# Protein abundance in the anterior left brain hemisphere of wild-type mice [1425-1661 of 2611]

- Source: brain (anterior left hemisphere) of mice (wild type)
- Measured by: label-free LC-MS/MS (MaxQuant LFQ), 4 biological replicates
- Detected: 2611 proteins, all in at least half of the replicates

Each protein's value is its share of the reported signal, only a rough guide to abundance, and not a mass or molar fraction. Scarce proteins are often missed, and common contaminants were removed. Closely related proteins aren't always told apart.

| symbol | name | share (ppm) | found in |
| --- | --- | --- | --- |
| Aldh4a1 | Delta-1-pyrroline-5-carboxylate dehydrogenase, mitochondrial | 78 | 4/4 |
| Tra2b | Transformer-2 protein homolog beta | 78 | 4/4 |
| Atp2b3 | Calcium-transporting ATPase | 78 | 4/4 |
| Opa3 | Optic atrophy 3 protein homolog | 78 | 4/4 |
| Nbea | Neurobeachin | 78 | 4/4 |
| Csnk2a2 | Casein kinase II subunit alpha' | 78 | 4/4 |
| Mpp3 | MAGUK p55 subfamily member 3 | 78 | 4/4 |
| Ak5 | Adenylate kinase isoenzyme 5 | 78 | 4/4 |
| Uba3 | NEDD8-activating enzyme E1 catalytic subunit | 78 | 4/4 |
| Ap1m1 | AP-1 complex subunit mu-1 | 77 | 4/4 |
| Grpel1 | GrpE protein homolog 1, mitochondrial | 77 | 4/4 |
| Cox7c | Cytochrome c oxidase subunit 7C, mitochondrial | 77 | 3/4 |
| Acot2 | Acyl-coenzyme A thioesterase 2, mitochondrial | 77 | 4/4 |
| Ptprd | Receptor-type tyrosine-protein phosphatase delta | 77 | 4/4 |
| Clip2 | CAP-Gly domain-containing linker protein 2 | 77 | 4/4 |
| Atpaf1 | ATP synthase mitochondrial F1 complex assembly factor 1 | 77 | 4/4 |
| Reps1 | RalBP1-associated Eps domain-containing protein 1 | 77 | 4/4 |
| Aco1 | Cytoplasmic aconitate hydratase | 77 | 4/4 |
| Timm50 | Mitochondrial import inner membrane translocase subunit TIM50 | 76 | 4/4 |
| Gabarapl2 | Gamma-aminobutyric acid receptor-associated protein-like 2 | 76 | 4/4 |
| Pak2 | Serine/threonine-protein kinase PAK 2 | 76 | 4/4 |
| Dpp10 | Inactive dipeptidyl peptidase 10 | 76 | 4/4 |
| Acy1 | N-acyl-L-amino-acid amidohydrolase | 76 | 4/4 |
| Nt5dc3 | 5'-nucleotidase domain-containing protein 3 | 76 | 4/4 |
| Oga | Protein O-GlcNAcase | 76 | 4/4 |
| Rnf14 | E3 ubiquitin-protein ligase RNF14 | 76 | 4/4 |
| Gclc | Glutamate--cysteine ligase catalytic subunit | 76 | 4/4 |
| Nmral1 | NmrA-like family domain-containing protein 1 | 76 | 4/4 |
| Snx2 | Sorting nexin-2 | 76 | 4/4 |
| Mtch1 | Mitochondrial carrier homolog 1 | 76 | 4/4 |
| Eif3e | Eukaryotic translation initiation factor 3 subunit E | 75 | 4/4 |
| Ppm1f | Protein phosphatase 1F | 75 | 4/4 |
| Ighg2b | Immunoglobulin heavy constant gamma 2B | 75 | 3/4 |
| Ddx6 | Probable ATP-dependent RNA helicase DDX6 | 75 | 4/4 |
| Asap1 | Arf-GAP with SH3 domain, ANK repeat and PH domain-containing protein 1 | 75 | 4/4 |
| Gclm | Glutamate--cysteine ligase regulatory subunit | 75 | 4/4 |
| Sf1 | Splicing factor 1 | 75 | 4/4 |
| Ubxn1 | UBX domain-containing protein 1 | 75 | 3/4 |
| Slirp | SRA stem-loop-interacting RNA-binding protein, mitochondrial | 75 | 4/4 |
| Nrxn1 | Neurexin-1 | 74 | 4/4 |
| Arhgef2 | Rho guanine nucleotide exchange factor 2 | 74 | 4/4 |
| Agl | 4-alpha-glucanotransferase | 74 | 4/4 |
| Mink1 | Misshapen-like kinase 1 | 74 | 4/4 |
| Nudt2 | Bis(5'-nucleosyl)-tetraphosphatase [asymmetrical] | 74 | 4/4 |
| Eif3a | Eukaryotic translation initiation factor 3 subunit A | 74 | 4/4 |
| Ftl1 | Ferritin light chain 1 | 74 | 4/4 |
| Mcee | Methylmalonyl-CoA epimerase, mitochondrial | 74 | 3/4 |
| Dgkb | Diacylglycerol kinase beta | 74 | 4/4 |
| Rpl6 | Large ribosomal subunit protein eL6 | 74 | 4/4 |
| Cul3 | Cullin-3 | 74 | 4/4 |
| Basp1 | Brain acid soluble protein 1 | 73 | 4/4 |
| Flot2 | Flotillin-2 | 73 | 4/4 |
| Srsf10 | Serine/arginine-rich-splicing factor 10 | 73 | 3/4 |
| Stoml2 | Stomatin-like protein 2, mitochondrial | 73 | 4/4 |
| Rps14 | Small ribosomal subunit protein uS11 | 73 | 4/4 |
| Rpl10a | Large ribosomal subunit protein uL1 | 73 | 4/4 |
| Uso1 | General vesicular transport factor p115 | 73 | 4/4 |
| Vars1 | Valine--tRNA ligase | 73 | 4/4 |
| Rars1 | Arginine--tRNA ligase, cytoplasmic | 73 | 4/4 |
| Asns | Asparagine synthetase [glutamine-hydrolyzing] | 73 | 4/4 |
| Dctn4 | Dynactin subunit 4 | 72 | 4/4 |
| Fahd1 | Oxaloacetate tautomerase FAHD1, mitochondrial | 72 | 4/4 |
| Sez6l2 | Seizure 6-like protein 2 | 72 | 4/4 |
| Nans | N-acetylneuraminate-9-phosphate synthase | 72 | 4/4 |
| Mapk10 | Mitogen-activated protein kinase 10 | 72 | 4/4 |
| Vps45 | Vacuolar protein sorting-associated protein 45 | 72 | 4/4 |
| Rpl23 | Large ribosomal subunit protein uL14 | 72 | 4/4 |
| Gstz1 | Maleylacetoacetate isomerase | 72 | 4/4 |
| Mdp1 | Magnesium-dependent phosphatase 1 | 72 | 4/4 |
| Agk | Acylglycerol kinase, mitochondrial | 72 | 4/4 |
| Tnpo2 | Transportin-2 | 72 | 4/4 |
| Macrod1 | ADP-ribose glycohydrolase MACROD1 | 72 | 4/4 |
| Ptprs | Receptor-type tyrosine-protein phosphatase S | 72 | 4/4 |
| Rps21 | Small ribosomal subunit protein eS21 | 72 | 4/4 |
| Eif1ax/Eif1a | Eukaryotic translation initiation factor 1A, X-chromosomal | 72 | 4/4 |
| Plcxd3 | PI-PLC X domain-containing protein 3 | 72 | 4/4 |
| Ctnnd2 | Catenin delta-2 | 72 | 4/4 |
| Nova1 | RNA-binding protein Nova-1 | 71 | 4/4 |
| Eprs1 | Bifunctional glutamate/proline--tRNA ligase | 71 | 4/4 |
| Adss1 | Adenylosuccinate synthetase isozyme 1 | 71 | 4/4 |
| Acadm | Medium-chain specific acyl-CoA dehydrogenase, mitochondrial | 71 | 4/4 |
| Arhgef7 | Rho guanine nucleotide exchange factor 7 | 71 | 4/4 |
| Ablim1 | Actin-binding LIM protein 1 | 71 | 4/4 |
| Ipo7 | Importin-7 | 71 | 4/4 |
| Vps26a | Vacuolar protein sorting-associated protein 26A | 71 | 4/4 |
| Sdhc | Succinate dehydrogenase cytochrome b560 subunit, mitochondrial | 71 | 4/4 |
| Lamb2 | Laminin subunit beta-2 | 71 | 4/4 |
| Hmgcl | Hydroxymethylglutaryl-CoA lyase, mitochondrial | 71 | 4/4 |
| Mtx1 | Metaxin-1 | 71 | 4/4 |
| Timm10b | Mitochondrial import inner membrane translocase subunit Tim10 B | 71 | 4/4 |
| Eml2 | Echinoderm microtubule-associated protein-like 2 | 71 | 4/4 |
| Osbp | Oxysterol-binding protein 1 | 70 | 4/4 |
| Msra | Mitochondrial peptide methionine sulfoxide reductase | 70 | 4/4 |
| Epn2 | Epsin-2 | 70 | 4/4 |
| Rap1gap2 | Rap1 GTPase-activating protein 2 | 70 | 4/4 |
| Aldh1b1 | Aldehyde dehydrogenase X, mitochondrial | 70 | 4/4 |
| Rpl35a | Large ribosomal subunit protein eL33 | 70 | 4/4 |
| Fabp7 | Fatty acid-binding protein, brain | 70 | 3/4 |
| Iqsec2 | IQ motif and SEC7 domain-containing protein 2 | 70 | 4/4 |
| Abhd11 | sn-1-specific diacylglycerol lipase ABHD11 | 70 | 4/4 |
| Tom1 | Target of Myb1 membrane trafficking protein | 70 | 4/4 |
| Coro7 | Coronin-7 | 70 | 4/4 |
| Praf2 | PRA1 family protein 2 | 70 | 4/4 |
| Prkaca | cAMP-dependent protein kinase catalytic subunit alpha | 70 | 4/4 |
| Atg3 | Ubiquitin-like-conjugating enzyme ATG3 | 70 | 4/4 |
| Kpna6 | Importin subunit alpha-7 | 70 | 4/4 |
| Eci2 | Enoyl-CoA delta isomerase 2 | 70 | 4/4 |
| Glrx5 | Glutaredoxin-related protein 5, mitochondrial | 70 | 4/4 |
| Tinagl1 | Tubulointerstitial nephritis antigen-like | 70 | 4/4 |
| Selenbp1/Selenbp2 | Methanethiol oxidase | 69 | 4/4 |
| Slc25a25 | Mitochondrial adenyl nucleotide antiporter SLC25A25 | 69 | 4/4 |
| Armc6 | Armadillo repeat-containing protein 6 | 69 | 4/4 |
| Rpl32 | Large ribosomal subunit protein eL32 | 69 | 4/4 |
| Gga1 | ADP-ribosylation factor-binding protein GGA1 | 69 | 4/4 |
| Nfs1 | Cysteine desulfurase | 69 | 4/4 |
| Ndel1 | Nuclear distribution protein nudE-like 1 | 69 | 4/4 |
| Psmb7 | Proteasome subunit beta type-7 | 69 | 4/4 |
| Tmod1 | Tropomodulin-1 | 68 | 4/4 |
| Stub1 | E3 ubiquitin-protein ligase CHIP | 68 | 4/4 |
| Ethe1 | Persulfide dioxygenase ETHE1, mitochondrial | 68 | 4/4 |
| Pycr3 | Pyrroline-5-carboxylate reductase 3 | 68 | 4/4 |
| Ufd1 | Ubiquitin recognition factor in ER-associated degradation protein 1 | 68 | 4/4 |
| Arl8a | ADP-ribosylation factor-like protein 8A | 68 | 4/4 |
| Snta1 | Alpha-1-syntrophin | 68 | 4/4 |
| Pmm1 | Phosphomannomutase 1 | 68 | 4/4 |
| Eif5 | Eukaryotic translation initiation factor 5 | 68 | 4/4 |
| Rdx | Radixin | 68 | 4/4 |
| Wdr13 | WD repeat-containing protein 13 | 68 | 4/4 |
| Erlin2 | Erlin-2 | 68 | 4/4 |
| Caskin1 | Caskin-1 | 68 | 4/4 |
| Smap | Small acidic protein | 68 | 4/4 |
| Snrpd1 | Small nuclear ribonucleoprotein Sm D1 | 67 | 4/4 |
| Pdia4 | Protein disulfide-isomerase A4 | 67 | 4/4 |
| Fbl | rRNA 2'-O-methyltransferase fibrillarin | 67 | 4/4 |
| Ruvbl1 | RuvB-like 1 | 67 | 4/4 |
| Eif4a3 | Eukaryotic initiation factor 4A-III | 67 | 4/4 |
| Farsb | Phenylalanine--tRNA ligase beta subunit | 67 | 4/4 |
| Dbt | Lipoamide acyltransferase component of branched-chain alpha-keto acid dehydrogenase complex, mitochondrial | 67 | 4/4 |
| Gnpda1 | Glucosamine-6-phosphate deaminase 1 | 67 | 4/4 |
| Cetn2 | Centrin-2 | 67 | 4/4 |
| Nae1 | NEDD8-activating enzyme E1 regulatory subunit | 67 | 4/4 |
| Agfg1 | Arf-GAP domain and FG repeat-containing protein 1 | 67 | 4/4 |
| Hypk | Huntingtin-interacting protein K | 67 | 4/4 |
| Fn3k | Fructosamine-3-kinase | 67 | 4/4 |
| Sptb | Spectrin beta chain | 67 | 4/4 |
| Cul2 | Cullin-2 | 67 | 4/4 |
| Carhsp1 | Calcium-regulated heat stable protein 1 | 67 | 4/4 |
| Gorasp2 | Golgi reassembly-stacking protein 2 | 67 | 3/4 |
| Bag6 | Large proline-rich protein BAG6 | 67 | 4/4 |
| Srsf5 | Serine/arginine-rich splicing factor 5 | 67 | 3/4 |
| Tagln | Transgelin | 67 | 4/4 |
| Necab1 | N-terminal EF-hand calcium-binding protein 1 | 67 | 4/4 |
| Lamtor4 | Ragulator complex protein LAMTOR4 | 66 | 3/4 |
| Cntn2 | Contactin-2 | 66 | 4/4 |
| Rps15a | Small ribosomal subunit protein uS8 | 66 | 4/4 |
| Tcea1 | Transcription elongation factor A protein 1 | 66 | 4/4 |
| Mfn2 | Mitofusin-2 | 66 | 4/4 |
| Pi4ka | Phosphatidylinositol 4-kinase alpha | 66 | 4/4 |
| Gak | Cyclin-G-associated kinase | 66 | 4/4 |
| Eif2s3x/Eif2s3y | Eukaryotic translation initiation factor 2 subunit 3, X-linked | 66 | 4/4 |
| Ctsl | Procathepsin L | 66 | 4/4 |
| Prmt1 | Protein arginine N-methyltransferase 1 | 66 | 4/4 |
| Cope | Coatomer subunit epsilon | 66 | 4/4 |
| Pcyt2 | Ethanolamine-phosphate cytidylyltransferase | 66 | 4/4 |
| Coq9 | Ubiquinone biosynthesis protein COQ9, mitochondrial | 66 | 4/4 |
| Rpl7 | Large ribosomal subunit protein uL30 | 66 | 4/4 |
| Rnh1 | Ribonuclease inhibitor | 66 | 4/4 |
| Usp9x | Ubiquitin carboxyl-terminal hydrolase 9X | 66 | 4/4 |
| Rab11fip5 | Rab11 family-interacting protein 5 | 66 | 4/4 |
| Shank2 | SH3 and multiple ankyrin repeat domains protein 2 | 66 | 4/4 |
| Kif5b | Kinesin-1 heavy chain | 66 | 4/4 |
| Gss | Glutathione synthetase | 65 | 4/4 |
| Ssb | Lupus La protein homolog | 65 | 4/4 |
| Gmppb | Mannose-1-phosphate guanylyltransferase catalytic subunit beta | 65 | 4/4 |
| Hsd17b4 | Peroxisomal multifunctional enzyme type 2 | 65 | 4/4 |
| Klc2 | Kinesin light chain 2 | 65 | 4/4 |
| Mtfp1 | Mitochondrial fission process protein 1 | 65 | 4/4 |
| Tsn | Translin | 65 | 4/4 |
| Apod | Apolipoprotein D | 65 | 3/4 |
| Inf2 | Inverted formin-2 | 65 | 4/4 |
| Sik3 | Serine/threonine-protein kinase SIK3 | 65 | 4/4 |
| Nova2 | RNA-binding protein Nova-2 | 65 | 4/4 |
| Eif3c | Eukaryotic translation initiation factor 3 subunit C | 65 | 4/4 |
| Cdipt | CDP-diacylglycerol--inositol 3-phosphatidyltransferase | 65 | 4/4 |
| Mydgf | Myeloid-derived growth factor | 65 | 4/4 |
| Hmgcs1 | Hydroxymethylglutaryl-CoA synthase, cytoplasmic | 65 | 4/4 |
| Rbbp7 | Histone-binding protein RBBP7 | 65 | 4/4 |
| Eif3m | Eukaryotic translation initiation factor 3 subunit M | 65 | 4/4 |
| Unc13a | Protein unc-13 homolog A | 64 | 4/4 |
| Akt3 | RAC-gamma serine/threonine-protein kinase | 64 | 4/4 |
| Nrxn3 | Neurexin-3 | 64 | 4/4 |
| Scai | Protein SCAI | 64 | 4/4 |
| Plxna4 | Plexin-A4 | 64 | 4/4 |
| Cntnap2 | Contactin-associated protein-like 2 | 64 | 4/4 |
| Mmut | Methylmalonyl-CoA mutase, mitochondrial | 64 | 4/4 |
| Acan | Aggrecan core protein | 64 | 4/4 |
| Hsdl1 | Inactive hydroxysteroid dehydrogenase-like protein 1 | 64 | 4/4 |
| Ppp2r5c | Serine/threonine-protein phosphatase 2A 56 kDa regulatory subunit gamma isoform | 64 | 4/4 |
| Mpc1 | Mitochondrial pyruvate carrier 1 | 64 | 3/4 |
| Txnrd2 | Thioredoxin reductase 2, mitochondrial | 64 | 4/4 |
| Cryzl1 | Quinone oxidoreductase-like protein 1 | 64 | 4/4 |
| Slc25a1 | Tricarboxylate transport protein, mitochondrial | 64 | 4/4 |
| Grm2 | Metabotropic glutamate receptor 2 | 64 | 4/4 |
| Gatd1 | Glutamine amidotransferase-like class 1 domain-containing protein 1 | 64 | 3/4 |
| Acyp2 | Acylphosphatase-2 | 64 | 4/4 |
| Sec23ip | SEC23-interacting protein | 64 | 4/4 |
| Apmap | Adipocyte plasma membrane-associated protein | 63 | 4/4 |
| Psme1 | Proteasome activator complex subunit 1 | 63 | 4/4 |
| Myg1 | MYG1 exonuclease | 63 | 4/4 |
| Strn4 | Striatin-4 | 63 | 4/4 |
| Usp15 | Ubiquitin carboxyl-terminal hydrolase 15 | 63 | 4/4 |
| Puf60 | Poly(U)-binding-splicing factor PUF60 | 63 | 4/4 |
| Map6d1 | MAP6 domain-containing protein 1 | 63 | 4/4 |
| H1-4 | Histone H1.4 | 63 | 4/4 |
| Cacnb4 | Voltage-dependent L-type calcium channel subunit beta-4 | 63 | 4/4 |
| Tecpr1 | Tectonin beta-propeller repeat-containing protein 1 | 63 | 4/4 |
| Prodh | Proline dehydrogenase 1, mitochondrial | 63 | 4/4 |
| Mpp1 | 55 kDa erythrocyte membrane protein | 62 | 4/4 |
| Pcyox1 | Prenylcysteine oxidase 1 | 62 | 4/4 |
| Pfdn6 | Prefoldin subunit 6 | 62 | 4/4 |
| Rpl8 | Large ribosomal subunit protein uL2 | 62 | 4/4 |
| Cpped1 | Serine/threonine-protein phosphatase CPPED1 | 62 | 4/4 |
| Ccdc136 | Coiled-coil domain-containing protein 136 | 62 | 3/4 |
| Isca2 | Iron-sulfur cluster assembly 2 homolog, mitochondrial | 62 | 4/4 |
| Gprin1 | G protein-regulated inducer of neurite outgrowth 1 | 62 | 3/4 |
| Hacd3 | Very-long-chain (3R)-3-hydroxyacyl-CoA dehydratase 3 | 62 | 4/4 |
| Crat | Carnitine O-acetyltransferase | 62 | 4/4 |
| Rab3gap1 | Rab3 GTPase-activating protein catalytic subunit | 62 | 4/4 |
| Nrbp1 | Nuclear receptor-binding protein | 61 | 4/4 |
| Trap1 | Heat shock protein 75 kDa, mitochondrial | 61 | 4/4 |
| Grk2 | Beta-adrenergic receptor kinase 1 | 61 | 4/4 |
| Pitpnm1 | Membrane-associated phosphatidylinositol transfer protein 1 | 61 | 4/4 |
| Etf1 | Eukaryotic peptide chain release factor subunit 1 | 61 | 4/4 |
| Elavl4 | ELAV-like protein 4 | 61 | 4/4 |
| Ddx17 | Probable ATP-dependent RNA helicase DDX17 | 61 | 4/4 |
| Mtarc2 | Mitochondrial amidoxime reducing component 2 | 61 | 4/4 |
| Pdpk1 | 3-phosphoinositide-dependent protein kinase 1 | 61 | 4/4 |